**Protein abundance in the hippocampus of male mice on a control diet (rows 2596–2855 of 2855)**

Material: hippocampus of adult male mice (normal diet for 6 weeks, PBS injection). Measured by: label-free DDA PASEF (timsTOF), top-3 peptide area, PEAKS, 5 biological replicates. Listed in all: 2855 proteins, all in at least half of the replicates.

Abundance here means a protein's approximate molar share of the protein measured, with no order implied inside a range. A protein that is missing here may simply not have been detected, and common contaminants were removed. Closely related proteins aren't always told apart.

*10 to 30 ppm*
Acox1 Peroxisomal acyl-coenzyme A oxidase 1
Akap12 A-kinase anchor protein 12
Akr1e2 1,5-anhydro-D-fructose reductase
Anxa3 Annexin A3
Ap3b1 AP-3 complex subunit beta-1
Apba2 Amyloid-beta A4 precursor protein-binding family A member 2
Arf2 ADP-ribosylation factor 2
Arl6 ADP-ribosylation factor-like protein 6
Asap2 Arf-GAP with SH3 domain, ANK repeat and PH domain-containing protein 2
Camsap1 Calmodulin-regulated spectrin-associated protein 1
Cav1 Caveolin-1
Cdkl5 Cyclin-dependent kinase-like 5
Cers1 Ceramide synthase 1
Chchd2 Coiled-coil-helix-coiled-coil-helix domain-containing protein 2
Chchd4 Mitochondrial intermembrane space import and assembly protein 40
Cpm Carboxypeptidase M
Cyct Cytochrome c, testis-specific
Cyth3 Cytohesin-3
Dmd Dystrophin
Dnajb4 DnaJ homolog subfamily B member 4
Dnajb6 DnaJ homolog subfamily B member 6
Dynlrb1 Dynein light chain roadblock-type 1
Ehbp1 EH domain-binding protein 1
Ehd4 EH domain-containing protein 4
Elp2 Elongator complex protein 2
Emc8 ER membrane protein complex subunit 8
Eps8 Epidermal growth factor receptor kinase substrate 8
Fga Fibrinogen alpha chain
Flii Protein flightless-1 homolog
Fmn2 Formin-2
Fxr1 RNA-binding protein FXR1
Gabra2 Gamma-aminobutyric acid receptor subunit alpha-2
Golga3 Golgin subfamily A member 3
Gpc5 Glypican-5
H1-1 Histone H1.1
Hid1 Protein HID1
Kiaa1549 UPF0606 protein KIAA1549
Klhl22 Kelch-like protein 22
Lamp2 Lysosome-associated membrane glycoprotein 2
Larp1 La-related protein 1
Lrfn1 Leucine-rich repeat and fibronectin type III domain-containing protein 1
Luc7l3 Luc7-like protein 3
Luzp1 Leucine zipper protein 1
Mark4 MAP/microtubule affinity-regulating kinase 4
Mast1 Microtubule-associated serine/threonine-protein kinase 1
Mcat Malonyl-CoA-acyl carrier protein transacylase, mitochondrial
Metap2 Methionine aminopeptidase 2
Mrps21 Small ribosomal subunit protein bS21m
Mtap S-methyl-5'-thioadenosine phosphorylase
Nipsnap3b Protein NipSnap homolog 3B
Nme3 Nucleoside diphosphate kinase 3
Nrdc Nardilysin
Numa1 Nuclear mitotic apparatus protein 1
Pacs2 Phosphofurin acidic cluster sorting protein 2
Pacsin3 Protein kinase C and casein kinase II substrate protein 3
Pank4 4'-phosphopantetheine phosphatase
Parp1 Poly [ADP-ribose] polymerase 1
Pdlim5 PDZ and LIM domain protein 5
Pgs1 CDP-diacylglycerol--glycerol-3-phosphate 3-phosphatidyltransferase, mitochondrial
Pigk GPI-anchor transamidase
Plscr3 Phospholipid scramblase 3
Ppp1r12c Protein phosphatase 1 regulatory subunit 12C
Ppp2cb Serine/threonine-protein phosphatase 2A catalytic subunit beta isoform
Ppp6r3 Serine/threonine-protein phosphatase 6 regulatory subunit 3
Prkcq Protein kinase C theta type
Prpf31 U4/U6 small nuclear ribonucleoprotein Prp31
Prpf6 Pre-mRNA-processing factor 6
Psph Phosphoserine phosphatase
Ptprn Receptor-type tyrosine-protein phosphatase-like N
Pycr3 Pyrroline-5-carboxylate reductase 3
Rab30 Ras-related protein Rab-30
Rab9a Ras-related protein Rab-9A
Rasgrf2 Ras-specific guanine nucleotide-releasing factor 2
Rgs6 Regulator of G-protein signaling 6
Rtn4ip1 NAD(P)H oxidoreductase RTN4IP1, mitochondrial
Sephs1 Selenide, water dikinase 1
Sf3a3 Splicing factor 3A subunit 3
Sgsm1 Small G protein signaling modulator 1
Sh2b1 SH2B adapter protein 1
Slc25a10 Mitochondrial dicarboxylate carrier
Slc25a20 Mitochondrial carnitine/acylcarnitine carrier protein
Slc25a51 Mitochondrial nicotinamide adenine dinucleotide transporter SLC25A51
Sorcs2 VPS10 domain-containing receptor SorCS2
Stim1 Stromal interaction molecule 1
Supt5h Transcription elongation factor SPT5
Tars2 Threonine--tRNA ligase, mitochondrial
Tbce Tubulin-specific chaperone E
Timm10b Mitochondrial import inner membrane translocase subunit Tim10 B
Timm9 Mitochondrial import inner membrane translocase subunit Tim9
Timmdc1 Complex I assembly factor TIMMDC1, mitochondrial
Trappc9 Trafficking protein particle complex subunit 9
Vps4b Vacuolar protein sorting-associated protein 4B
Wdr11 WD repeat-containing protein 11
Wdr77 Methylosome protein WDR77
Wnk1 Serine/threonine-protein kinase WNK1
Xpnpep3 Xaa-Pro aminopeptidase 3
Znf365 Protein ZNF365

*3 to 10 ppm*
Aarsd1 Alanyl-tRNA editing protein Aarsd1
Abl2 Tyrosine-protein kinase ABL2
Acsf3 Malonate--CoA ligase ACSF3, mitochondrial
Acsl5 Long-chain-fatty-acid--CoA ligase 5
Ado 2-aminoethanethiol dioxygenase
Adpgk ADP-dependent glucokinase
Ago2 Protein argonaute-2
Agpat4 1-acyl-sn-glycerol-3-phosphate acyltransferase delta
Ahi1 Jouberin
Aimp1 Aminoacyl tRNA synthase complex-interacting multifunctional protein 1
Anln Anillin
Apba1 Amyloid-beta A4 precursor protein-binding family A member 1
Aplp2 Amyloid beta precursor like protein 2
Arhgap5 Rho GTPase-activating protein 5
Arhgef25 Rho guanine nucleotide exchange factor 25
Armcx3 Armadillo repeat-containing X-linked protein 3
Atp4a Potassium-transporting ATPase alpha chain 1
Atrx Transcriptional regulator ATRX
Bckdha 2-oxoisovalerate dehydrogenase subunit alpha, mitochondrial
C2cd4c C2 calcium-dependent domain-containing protein 4C
Cacna1c Voltage-dependent L-type calcium channel subunit alpha-1C
Carm1 Histone-arginine methyltransferase CARM1
Cbl E3 ubiquitin-protein ligase CBL
Cbs Cystathionine beta-synthase
Ccar1 Cell division cycle and apoptosis regulator protein 1
Ccdc22 Coiled-coil domain-containing protein 22
Cdc42bpa Serine/threonine-protein kinase MRCK alpha
Cdh10 Cadherin-10
Cds1 Phosphatidate cytidylyltransferase 1
Chm Rab proteins geranylgeranyltransferase component A 1
Chmp7 Charged multivesicular body protein 7
Cirbp Cold-inducible RNA-binding protein
Clcn6 H(+)/Cl(-) exchange transporter 6
Clec2l C-type lectin domain family 2 member L
Clpb Mitochondrial disaggregase
Cluh Clustered mitochondria protein homolog
Copg2 Coatomer subunit gamma-2
Cops7b COP9 signalosome complex subunit 7b
Coq5 2-methoxy-6-polyprenyl-1,4-benzoquinol methylase, mitochondrial
Cpt1a Carnitine O-palmitoyltransferase 1, liver isoform
Crbn Protein cereblon
Csnk1g3 Casein kinase I isoform gamma-3
Ctbp2 C-terminal-binding protein 2
Cyth2 Cytohesin-2
Daam2 Disheveled-associated activator of morphogenesis 2
Ddah2 Putative hydrolase DDAH2
Ddhd2 Triacylglycerol hydrolase DDHD2
Ddx19a ATP-dependent RNA helicase DDX19A
Diras1 GTP-binding protein Di-Ras1
Eef1e1 Eukaryotic translation elongation factor 1 epsilon-1
Eif3f Eukaryotic translation initiation factor 3 subunit F
Elmo1 Engulfment and cell motility protein 1
Emc3 ER membrane protein complex subunit 3
Ephb3 Ephrin type-B receptor 3
Fam13c Protein FAM13C
Fdxr NADPH:adrenodoxin oxidoreductase, mitochondrial
Fibp Acidic fibroblast growth factor intracellular-binding protein
Fnta Protein farnesyltransferase/geranylgeranyltransferase type-1 subunit alpha
Gbe1 1,4-alpha-glucan-branching enzyme
Gcsh Glycine cleavage system H protein, mitochondrial
Gjc3 Gap junction gamma-3 protein
Grb2 Growth factor receptor-bound protein 2
Gria4 Glutamate receptor 4
Habp4 Intracellular hyaluronan-binding protein 4
Hdgfl2 Hepatoma-derived growth factor-related protein 2
Hdgfl3 Hepatoma-derived growth factor-related protein 3
Hk2 Hexokinase-2
Hnrnpul1 Heterogeneous nuclear ribonucleoprotein U-like protein 1
Hspa1l Heat shock 70 kDa protein 1-like
Htatsf1 17S U2 SnRNP complex component HTATSF1
Idi1 Isopentenyl-diphosphate Delta-isomerase 1
Jph1 Junctophilin-1
Kcnj6 G protein-activated inward rectifier potassium channel 2
Limch1 LIM and calponin homology domains-containing protein 1
Luc7l Putative RNA-binding protein Luc7-like 1
Magi1 Membrane-associated guanylate kinase, WW and PDZ domain-containing protein 1
Mapk9 Mitogen-activated protein kinase 9
Mia3 Transport and Golgi organization protein 1 homolog
Mlst8 Target of rapamycin complex subunit LST8
Mrps9 Small ribosomal subunit protein uS9m
Mta3 Metastasis-associated protein MTA3
Mtmr7 Phosphatidylinositol-3-phosphate phosphatase MTMR7
Naa25 N-alpha-acetyltransferase 25, NatB auxiliary subunit
Ndufa3 NADH dehydrogenase [ubiquinone] 1 alpha subcomplex subunit 3
Ndufaf2 NADH dehydrogenase [ubiquinone] 1 alpha subcomplex assembly factor 2
Necap1 Adaptin ear-binding coat-associated protein 1
Nhsl2 NHS-like protein 2
Nlgn4l Neuroligin 4-like
Nlrx1 NLR family member X1
Nqo2 Ribosyldihydronicotinamide dehydrogenase [quinone]
Nras GTPase NRas
Nsdhl Sterol-4-alpha-carboxylate 3-dehydrogenase, decarboxylating
Oxsm 3-oxoacyl-[acyl-carrier-protein] synthase, mitochondrial
Parva Alpha-parvin
Pnkd Probable thioesterase PNKD
Ppm1g Protein phosphatase 1G
Prrc2a Protein PRRC2A
Psen1 Presenilin-1
Ptdss1 Phosphatidylserine synthase 1
Rab11fip2 Rab11 family-interacting protein 2
Rab31 Ras-related protein Rab-31
Rab3d Ras-related protein Rab-3D
Rac3 Ras-related C3 botulinum toxin substrate 3
Ralgapb Ral GTPase-activating protein subunit beta
Rb1cc1 RB1-inducible coiled-coil protein 1
Rcc1 Regulator of chromosome condensation
Rimoc1 RAB7A-interacting MON1-CCZ1 complex subunit 1
Robo1 Roundabout homolog 1
Rps6ka1 Ribosomal protein S6 kinase alpha-1
Sart1 U4/U6.U5 tri-snRNP-associated protein 1
Serpina3n Serine protease inhibitor A3N
Sh3glb1 Endophilin-B1
Slc25a42 Mitochondrial coenzyme A transporter SLC25A42
Slc25a44 Solute carrier family 25 member 44
Slc39a7 Zinc transporter SLC39A7
Slc4a8 Electroneutral sodium bicarbonate exchanger 1
Sncb Beta-synuclein
Snw1 SNW domain-containing protein 1
Spire1 Protein spire homolog 1
Spock2 Testican-2
Srpk1 SRSF protein kinase 1
Srsf4 Serine/arginine-rich splicing factor 4
Stard9 StAR-related lipid transfer protein 9
Stk25 Serine/threonine-protein kinase 25
Strip2 Striatin-interacting proteins 2
Stt3a Dolichyl-diphosphooligosaccharide--protein glycosyltransferase subunit STT3A
Syt5 Synaptotagmin-5
Tdrkh Tudor and KH domain-containing protein
Tenm1 Teneurin-1
Tmem9b Transmembrane protein 9B
Tpm4 Tropomyosin alpha-4 chain
Ttc1 Tetratricopeptide repeat protein 1
Txnrd2 Thioredoxin reductase 2, mitochondrial
Ube2d3 Ubiquitin-conjugating enzyme E2 D3
Ube4b Ubiquitin conjugation factor E4 B
Uqcc1 Ubiquinol-cytochrome c reductase complex assembly factor 1
Usp12 Ubiquitin carboxyl-terminal hydrolase 12
Vgf Neurosecretory protein VGF
Wdr91 WD repeat-containing protein 91
Zbtb18 Zinc finger and BTB domain-containing protein 18

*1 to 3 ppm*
Amer2 APC membrane recruitment protein 2
Ap3m1 AP-3 complex subunit mu-1
Arhgap33 Rho GTPase-activating protein 33
Atp8a2 Phospholipid-transporting ATPase IB
Cand2 Cullin-associated NEDD8-dissociated protein 2
Col6a1 Collagen alpha-1(VI) chain
Ech1 Delta(3,5)-Delta(2,4)-dienoyl-CoA isomerase, mitochondrial
Epha7 Ephrin type-A receptor 7
Ephb1 Ephrin type-B receptor 1
Ephb2 Ephrin type-B receptor 2
Kcna6 Potassium voltage-gated channel subfamily A member 6
Lrrc40 Leucine-rich repeat-containing protein 40
Myl9 Myosin regulatory light polypeptide 9
Plxnc1 Plexin-C1
Prkaa2 5'-AMP-activated protein kinase catalytic subunit alpha-2
Sec63 Translocation protein SEC63 homolog
Slc12a6 Solute carrier family 12 member 6
Slc7a8 Large neutral amino acids transporter small subunit 2
Smap2 Stromal membrane-associated protein 2
Spon1 Spondin-1
Tk2 Thymidine kinase 2, mitochondrial
Top1 DNA topoisomerase 1

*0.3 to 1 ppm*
Ptp4a2 Protein tyrosine phosphatase type IVA 2